**CELE_F25E5.8 S39A8 protein, Caenorhabditis elegans**

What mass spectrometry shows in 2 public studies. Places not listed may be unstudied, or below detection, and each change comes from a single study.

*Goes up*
- whole L1 larvae of Caenorhabditis elegans (wild type N2) | UV-B (60 mJ/cm2, 6 h) vs mock treatment | 2.2x (n=5)
- whole adult Caenorhabditis elegans worms fed E. coli HT115 | tif-1A RNAi vs control RNAi at adult day 12 | 2.9x (n=5)
- whole adult Caenorhabditis elegans worms fed E. coli HT115 | adult day 12 vs adult day 2, both control RNAi | 3.2x (n=5)